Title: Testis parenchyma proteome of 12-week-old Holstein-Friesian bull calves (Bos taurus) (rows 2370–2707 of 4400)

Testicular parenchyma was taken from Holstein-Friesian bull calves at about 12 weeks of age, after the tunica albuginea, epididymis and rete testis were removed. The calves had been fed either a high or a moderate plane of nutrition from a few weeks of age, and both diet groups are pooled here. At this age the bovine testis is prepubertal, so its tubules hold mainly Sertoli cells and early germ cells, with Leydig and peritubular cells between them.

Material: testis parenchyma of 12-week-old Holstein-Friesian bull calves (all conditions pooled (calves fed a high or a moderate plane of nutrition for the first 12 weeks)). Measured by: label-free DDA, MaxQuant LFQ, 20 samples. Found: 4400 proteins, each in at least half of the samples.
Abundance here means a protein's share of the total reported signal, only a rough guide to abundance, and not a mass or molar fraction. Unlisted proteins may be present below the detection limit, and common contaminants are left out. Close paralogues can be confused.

symbol,name,amount (ppm)
DAXX,Uncharacterized protein,31
SLIRP,"SRA stem-loop-interacting RNA-binding protein, mitochondrial",31
UROD,Uroporphyrinogen decarboxylase,31
KLK1,Glandular kallikrein,31
DOHH,Deoxyhypusine hydroxylase,31
ITM2B,Integral membrane protein 2B,31
ERLIN1,Uncharacterized protein,31
GFM1,"Elongation factor G, mitochondrial",31
CRK,Uncharacterized protein,31
PAPSS2,Uncharacterized protein,31
RAB1B,Ras-related protein Rab-1B,31
PHF8,Uncharacterized protein,31
TSC22D4,TSC22 domain family member 4,31
SIN3A,Uncharacterized protein,31
GTPBP1,GTP-binding protein 1,31
SAPS3,SAPS3 protein,31
CCDC117,Uncharacterized protein,31
PAIP1,PAIP1 protein,31
PKN1,Serine/threonine-protein kinase N1,31
KPNA2,Importin subunit alpha,31
UGDH,UDP-glucose 6-dehydrogenase,31
SLC4A1AP,Uncharacterized protein,31
ADGRG1,Adhesion G-protein coupled receptor G1,31
NCEH1,Neutral cholesterol ester hydrolase 1,31
FUSIP1,FUS interacting protein (Serine/arginine-rich) 1,31
MCM7,DNA replication licensing factor MCM7,31
GMPR2,GMP reductase 2,31
RHOT1,Mitochondrial Rho GTPase 1,31
HNRNPLL,Uncharacterized protein,31
PDS5A,Uncharacterized protein,30
BNIP1,Uncharacterized protein,30
COA7,Uncharacterized protein,30
PPIC,Peptidyl-prolyl cis-trans isomerase C,30
COPS8,COPS8 protein,30
F13A1,Coagulation factor XIII A chain,30
FLYWCH2,FLYWCH family member 2-like,30
USP10,Ubiquitin carboxyl-terminal hydrolase 10,30
GIT1,Uncharacterized protein,30
HSPA13,Heat shock 70 kDa protein 13,30
BSDC1,BSD domain-containing protein 1,30
NTMT1,N-terminal Xaa-Pro-Lys N-methyltransferase 1,30
MRPL40,Uncharacterized protein,30
NCALD,Neurocalcin-delta,30
UPF3B,UPF3 regulator of nonsense transcripts homolog B (Yeast),30
CDC37L1,Hsp90 co-chaperone Cdc37-like 1,30
RCC1,RCC1 protein,30
CDC42EP4,CDC42 effector protein (Rho GTPase binding) 4,30
KLC4,Kinesin light chain 4,30
RAVER1,RAVER1 protein,30
FAM234A,Protein FAM234A,30
GPC4,Uncharacterized protein,30
RBP4,Retinol-binding protein 4,30
KRR1,KRR1 small subunit processome component homolog,30
CDH5,Cadherin-5,30
RAE1,mRNA export factor,30
BID1,BH3 interacting domain death agonist transcript variant 1,30
MVD,Diphosphomevalonate decarboxylase,30
SF3B14,"Splicing factor 3B, 14 kDa subunit",30
CD3EAP,"CD3e molecule, epsilon associated protein",30
ZFYVE16,Uncharacterized protein,30
SRP14,Signal recognition particle 14 kDa protein,29
MRPL11,Large ribosomal subunit protein uL11m,29
YES1,Tyrosine-protein kinase,29
SNAPIN,SNARE-associated protein Snapin,29
PGAM5,Uncharacterized protein,29
GATAD2B,Uncharacterized protein,29
HACD3,Very-long-chain (3R)-3-hydroxyacyl-CoA dehydratase 3,29
F6R9W5,Uncharacterized protein,29
ATP2B1,Calcium-transporting ATPase,29
USP15,Ubiquitin carboxyl-terminal hydrolase 15,29
RAB21,Ras-related protein Rab-21,29
PRRC1,Uncharacterized protein,29
MYO6,Unconventional myosin-VI,29
CUL4A,Uncharacterized protein,29
STX2,Uncharacterized protein,29
CSNK2B,Casein kinase II subunit beta,29
MYBBP1A,Uncharacterized protein,29
HNRNPH2,Heterogeneous nuclear ribonucleoprotein H2,29
ORC2,Origin recognition complex subunit 2,29
CYCT,Cytochrome c 2,29
CDC42BPB,Uncharacterized protein,29
WDR12,Ribosome biogenesis protein WDR12,29
NDUFS8,"NADH dehydrogenase [ubiquinone] iron-sulfur protein 8, mitochondrial",29
METTL26,Methyltransferase-like 26,29
TSG101,TSG101 protein,29
RABGAP1,Uncharacterized protein,29
EDC3,Uncharacterized protein,29
ACHE,Acetylcholinesterase,29
PAK1,Serine/threonine-protein kinase PAK 1,29
MORC3,Uncharacterized protein,29
STT3B,STT3B protein,29
YTHDF2,YTH domain-containing family protein 2,29
ARGLU1,Arginine and glutamate-rich protein 1,29
BTD,Biotinidase,29
NUDT21,Cleavage and polyadenylation specificity factor subunit 5,29
CD82,Tetraspanin,29
PTGIS,Prostacyclin synthase,29
BET1,BET1 protein,29
AGT,Angiotensinogen,29
SNX27,Sorting nexin-27,28
SPTA1,Uncharacterized protein,28
COX7A2L,"Cytochrome c oxidase subunit 7A2-like, mitochondrial",28
ACOT9,"Acyl-coenzyme A thioesterase 9, mitochondrial",28
PYCR2,Pyrroline-5-carboxylate reductase 2,28
MPRIP,Uncharacterized protein,28
KMT2D,Histone-lysine N-methyltransferase,28
CLIC5,Chloride intracellular channel protein 5,28
AKT1S1,Uncharacterized protein,28
VAMP4,Vesicle-associated membrane protein 4,28
AMPD2,AMP deaminase,28
MTHFD1L,"Monofunctional C1-tetrahydrofolate synthase, mitochondrial",28
ERGIC3,Endoplasmic reticulum-Golgi intermediate compartment protein 3,28
GOLPH3,Golgi phosphoprotein 3 (Coat-protein),28
ZHX3,Uncharacterized protein,28
PIP4K2B,Uncharacterized protein,28
GABPA,"GA binding protein transcription factor, alpha subunit 60kDa",28
F5,Coagulation factor V,28
COL5A1,Uncharacterized protein,28
EXOC1,Uncharacterized protein,28
AIDA,Uncharacterized protein,28
BLA-DQB,Uncharacterized protein,28
POLR2H,"DNA-directed RNA polymerases I, II, and III subunit RPABC3",28
ATP6V1D,V-type proton ATPase subunit D,28
TM9SF2,Transmembrane 9 superfamily member,28
POLR1D,DNA-directed RNA polymerases I and III subunit RPAC2,28
CAPRIN2,Uncharacterized protein,28
DDX4,Probable ATP-dependent RNA helicase DDX4,28
DIP2B,Uncharacterized protein,28
CCDC97,CCDC97 protein,28
UBQLN2,Uncharacterized protein,28
CHCHD4,Mitochondrial intermembrane space import and assembly protein 40,28
NUDT11,Diphosphoinositol polyphosphate phosphohydrolase 3-beta,28
SCPEP1,Carboxypeptidase,28
SF3B4,Uncharacterized protein,28
NOLC1,Nucleolar and coiled-body phosphoprotein 1,28
TOM1L2,Uncharacterized protein,28
ZC3H13,Uncharacterized protein,28
CLPP,"ATP-dependent Clp protease proteolytic subunit, mitochondrial",28
TSSC4,U5 small nuclear ribonucleoprotein TSSC4,28
DPM3,Dolichol-phosphate mannosyltransferase subunit 3,28
NIF3L1,NIF3-like protein 1,27
CLIP2,Uncharacterized protein,27
E1BGN5,Uncharacterized protein,27
DKK3,DKK3 protein,27
CRABP1,Cellular retinoic acid-binding protein 1,27
AGO2,Protein argonaute-2,27
RBBP5,RBBP5 protein,27
PEAK1,Uncharacterized protein,27
ALDH5A1,Uncharacterized protein,27
ATF7,Uncharacterized protein,27
PRKACB,cAMP-dependent protein kinase catalytic subunit beta,27
ALDH1A3,Uncharacterized protein,27
TUBG2/TUBG1,Tubulin gamma-2 chain,27
P4HTM,Uncharacterized protein,27
STX17,Syntaxin-17,27
FLOT2,Flotillin-2,27
F6R352,Uncharacterized protein,27
SH3BP4,Uncharacterized protein,27
TMX2,Thioredoxin-related transmembrane protein 2,27
ME2,Malic enzyme,27
TAF7,Transcription initiation factor TFIID subunit 7,27
TMA16,Translation machinery-associated protein 16,27
EIF3K,Eukaryotic translation initiation factor 3 subunit K,27
PLCD1,"1-phosphatidylinositol 4,5-bisphosphate phosphodiesterase delta-1",27
STX3,Uncharacterized protein,27
EIF3E,Eukaryotic translation initiation factor 3 subunit E,27
GRHPR,Uncharacterized protein,27
UBA3,Ubiquitin-like modifier activating enzyme 3,27
F9,Coagulation factor IX,27
RNASEH2A,Ribonuclease H2 subunit A,27
TDRKH,Uncharacterized protein,27
ARHGAP25,Rho GTPase activating protein 25,27
DPM1,Dolichol-phosphate mannosyltransferase subunit 1,27
ESYT2,Uncharacterized protein,27
PAF1,RNA polymerase II-associated factor 1 homolog,27
UBR4,Uncharacterized protein,27
SUPT6H,Uncharacterized protein,27
CTSS,Cathepsin S,27
SF4,SF4 protein,27
MRPL43,Large ribosomal subunit protein mL43,27
FUCA1,Tissue alpha-L-fucosidase,27
LYRM4,LYR motif-containing protein 4,27
MCCC2,Uncharacterized protein,27
CTNNBL1,Beta-catenin-like protein 1,26
ANGEL1,Uncharacterized protein,26
HYI,Putative hydroxypyruvate isomerase,26
IDH3G,"Isocitrate dehydrogenase [NAD] subunit gamma, mitochondrial",26
AMBP,Protein AMBP,26
PTRHD1,Putative peptidyl-tRNA hydrolase PTRHD1,26
UQCRQ,Cytochrome b-c1 complex subunit 8,26
PROS1,Vitamin K-dependent protein S,26
UBA5,Ubiquitin-like modifier-activating enzyme 5,26
AFTPH,Uncharacterized protein,26
PTRH2,"Peptidyl-tRNA hydrolase 2, mitochondrial",26
CD46,Membrane cofactor protein,26
MICALL1,MICAL-like protein 1,26
CASP6,Caspase-6,26
VPS26B,Uncharacterized protein,26
CD99L2,CD99 antigen-like protein 2,26
S100A16,Protein S100-A16,26
TRIM2,Tripartite motif-containing protein 2,26
NFIA,Nuclear factor 1,26
PTK2,Uncharacterized protein,26
PLCG1,"1-phosphatidylinositol 4,5-bisphosphate phosphodiesterase gamma-1",26
AFM,Afamin,26
PDCD10,Programmed cell death 10,26
PRCP,Lysosomal Pro-X carboxypeptidase,26
UFD1L,Ubiquitin fusion degradation 1 like,26
SDC4,Syndecan,26
ARFGAP1,Uncharacterized protein,26
MAPT,Microtubule-associated protein tau,26
QSOX2,Sulfhydryl oxidase,26
AGPS,Alkylglycerone-phosphate synthase,26
EPHX1,Epoxide hydrolase,26
GMPPA,Uncharacterized protein,26
SDF2L1,Stromal cell-derived factor 2-like protein 1,26
STK10,Serine/threonine-protein kinase 10,26
LOC100336669,Guanylate binding protein family member 6,26
RNF40,Uncharacterized protein,26
AP1G1,Uncharacterized protein,26
RABGGTA,Geranylgeranyl transferase type-2 subunit alpha,26
SYNC,SYNC protein,26
OGFOD3,Uncharacterized protein,26
RPL36,Large ribosomal subunit protein eL36,26
CYFIP1,Cytoplasmic FMR1-interacting protein 1,26
SORBS3,Sorbin and SH3 domain containing 3,26
NPEPL1,Uncharacterized protein,26
STRN4,Uncharacterized protein,26
F6QB05,Uncharacterized protein,26
MMAB,Corrinoid adenosyltransferase MMAB,26
PRPF3,U4/U6 small nuclear ribonucleoprotein Prp3,26
RP2,RP2 protein,26
C1orf198,Uncharacterized protein C1orf198 homolog,26
SRGAP1,Uncharacterized protein,26
BLOC1S5-TXNDC5,Biogenesis of lysosome-related organelles complex 1 subunit 5,26
CRABP2,Cellular retinoic acid-binding protein 2,25
FEN1,Flap endonuclease 1,25
PCP4L1,Purkinje cell protein 4-like protein 1,25
FERMT3,Fermitin family homolog 3,25
NUP50,Uncharacterized protein,25
IRF2BPL,Uncharacterized protein,25
NDUFB6,NADH dehydrogenase [ubiquinone] 1 beta subcomplex subunit 6,25
TBC1D23,Uncharacterized protein,25
STX16,Uncharacterized protein,25
MGC148692,Capping protein inhibiting regulator of actin dynamics,25
MACROD1,ADP-ribose glycohydrolase MACROD1,25
ATXN2,Uncharacterized protein,25
STAT3,Signal transducer and activator of transcription 3,25
LOC528040,Complement C3,25
PGP,Glycerol-3-phosphate phosphatase,25
MRPL17,Large ribosomal subunit protein bL17m,25
GPX4,Phospholipid hydroperoxide glutathione peroxidase,25
ABRACL,Costars family protein ABRACL,25
USP48,Uncharacterized protein,25
YIPF5,Protein YIPF5,25
PIN4,Peptidyl-prolyl cis-trans isomerase NIMA-interacting 4,25
PPME1,Protein phosphatase methylesterase 1,25
MCEE,"Methylmalonyl-CoA epimerase, mitochondrial",25
OGFR,Uncharacterized protein,25
HK2,Uncharacterized protein,25
RBM27,Uncharacterized protein,25
GSS,Glutathione synthetase,25
MTX2,MTX2 protein,25
STAU1,Uncharacterized protein,25
EVL,Uncharacterized protein,25
TTN,Uncharacterized protein,25
C8B,Uncharacterized protein,25
ACOX1,Peroxisomal acyl-coenzyme A oxidase 1,25
NUP43,NUP43 protein,25
RAB35,Uncharacterized protein,25
CHERP,CHERP protein,25
AKAP13,A-kinase anchoring protein 13,25
OSMR,Uncharacterized protein,25
MCM4,DNA replication licensing factor MCM4,24
PPP6R1,Uncharacterized protein,24
GBAS,Glioblastoma amplified sequence,24
NBAS,Uncharacterized protein,24
POLR2J,DNA-directed RNA polymerase II subunit RPB11,24
LGALS9,Galectin-9,24
MTA2,"Metastasis associated 1 family, member 2",24
VPS37C,Uncharacterized protein,24
PRPS2,Uncharacterized protein,24
EHD4,Uncharacterized protein,24
FHL1,Uncharacterized protein,24
CNBP,CCHC-type zinc finger nucleic acid binding protein,24
RBM12,Uncharacterized protein,24
ERO1B,Uncharacterized protein,24
G5E6Q3,Uncharacterized protein,24
DTNA,Dystrobrevin,24
F1MP94,Uncharacterized protein,24
PPIE,Peptidyl-prolyl cis-trans isomerase E,24
BEB3,Anion exchange protein,24
SGSH,Uncharacterized protein,24
ISY1,Uncharacterized protein,24
ADRM1,Proteasomal ubiquitin receptor ADRM1,24
LOC782367,Ig-like domain-containing protein,24
CD59,"CD59 molecule, complement regulatory protein",24
CLEC11A,CLEC11A protein,24
SLC30A1,Uncharacterized protein,24
GOLPH3L,Golgi phosphoprotein 3-like,24
RRS1,Ribosome biogenesis regulatory protein homolog,24
FAHD1,"Oxaloacetate tautomerase FAHD1, mitochondrial",24
RWDD4A,RWD domain containing 4A,24
USP8,Ubiquitin specific peptidase 8,24
TOMM22,Mitochondrial import receptor subunit TOM22 homolog,24
NIP30,NEFA-interacting nuclear protein NIP30,24
KHDRBS3,KHDRBS3 protein,24
MAPRE2,Microtubule-associated protein RP/EB family member 2,24
GTF2E2,General transcription factor IIE subunit 2,24
BUD23,18S rRNA (guanine-N(7))-methyltransferase,24
FCGRT,FCGRT protein,24
OXR1,Oxidation resistance protein 1,24
NECAP1,Adaptin ear-binding coat-associated protein 1,24
HAT1,Histone acetyltransferase 1,24
FAM32A,Protein FAM32A,24
LHPP,Phospholysine phosphohistidine inorganic pyrophosphate phosphatase,23
PHAX,Phosphorylated adapter RNA export protein,23
IGBP1,IGBP1 protein,23
MCCC1,Uncharacterized protein,23
GSTO1,Uncharacterized protein,23
VPS36,Vacuolar protein-sorting-associated protein 36,23
ENPP4,Bis(5'-adenosyl)-triphosphatase ENPP4,23
XRCC6,Uncharacterized protein,23
OSBPL8,Oxysterol-binding protein,23
TMEM30A,Cell cycle control protein 50A,23
SIGLEC1,Uncharacterized protein,23
VPS25,Vacuolar protein-sorting-associated protein 25,23
SPECC1L,Uncharacterized protein,23
ADNP,Uncharacterized protein,23
RELA,NF-kappaB transcription factor p65 subunit,23
ARIH1,E3 ubiquitin-protein ligase ARIH1,23
AP3M1,AP-3 complex subunit mu-1,23
RPA3,"Replication protein A3, 14kDa",23
SYNPO,Uncharacterized protein,23
XPO7,XPO7 protein,23
UBE2H,Ubiquitin-conjugating enzyme E2 H,23
GNL1,Uncharacterized protein,23
ECM1,ECM1 protein,23